== Bos taurus IPO7, Importin 7 ==

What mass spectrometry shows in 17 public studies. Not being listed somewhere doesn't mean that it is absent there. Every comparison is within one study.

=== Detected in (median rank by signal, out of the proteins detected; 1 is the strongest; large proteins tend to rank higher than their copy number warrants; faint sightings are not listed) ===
MDBK cells (Bos taurus with Caprine alphaherpesvirus 1) | no. 420 of 3100 (1 study)
MDBK cells | no. 440 of 3100 (1 study)
myoblasts | no. 600 of 4800 (1 study)
granulosa cells | no. 800 of 4100 (1 study)
submandibular gland | no. 770 of 3100 (1 study)
kidney | no. 1100 of 5200 (1 study)
peripheral blood lymphocytes | no. 810 of 1900 (1 study)
blastocyst | no. 1100 of 2300 (1 study)
rumen epithelium | no. 1300 of 3000 (1 study)
corpus luteum | no. 1000 of 1700 (1 study)
8-12 cell embryo | no. 1000 of 1600 (1 study)
endometrial epithelial cells | no. 1100 of 1700 (1 study)
cumulus cells | no. 1300 of 2100 (1 study)
arcuate nucleus | no. 1900 of 4300 (1 study)
anterior pituitary | no. 1800 of 3800 (1 study)
testis | no. 3000 of 4400 (1 study)

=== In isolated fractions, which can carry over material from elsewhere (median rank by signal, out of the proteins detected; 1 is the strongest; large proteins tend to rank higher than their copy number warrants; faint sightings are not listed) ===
lens cortex, insoluble fraction | no. 290 of 1200 (1 study)
uterine fluid, extracellular vesicles | no. 540 of 2100 (1 study)

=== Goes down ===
estrous cycle day 8-12 vs day 5-7 [corpus luteum of German Fleckvieh dairy cows]: 3.1× (n=8)
conventional differentiation medium vs undifferentiated myoblasts in myoblast medium [primary bovine myoblast lines derived from skeletal muscle and expanded in culture]: 2.5× (n=2)

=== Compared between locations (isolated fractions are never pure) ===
outer cortex region 2 vs inner cortex [insoluble fraction of lens cortex fiber cells from bovine lenses]: 2.6× higher (n=4)